Title: Chlamydomonas reinhardtii CHLRE_18g750047v5 (Uncharacterized protein)

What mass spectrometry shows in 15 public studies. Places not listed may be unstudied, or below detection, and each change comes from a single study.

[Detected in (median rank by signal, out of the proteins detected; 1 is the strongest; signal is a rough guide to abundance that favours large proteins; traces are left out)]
- cultured cells: no. 330 of 2700 (9 studies, middle half 170 to 930)

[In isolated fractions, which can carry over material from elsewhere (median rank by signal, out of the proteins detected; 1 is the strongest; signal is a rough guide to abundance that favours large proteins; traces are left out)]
- cultured cells, extracellular vesicles: no. 3 of 1400 (1 study)
- cultured cells, thylakoid membranes: no. 110 of 1300 (1 study)
- cultured cells, thylakoids: no. 160 of 2200 (1 study)
- cultured cells, lipid droplets: no. 120 of 390 (1 study)
- cultured cells, cilia: no. 170 of 820 (1 study)

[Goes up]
- Chlamydomonas reinhardtii CC-125 cells grown photoautotrophically in HSM medium under low light; phot mutant vs wild type: quantified only in phot mutant (n=3)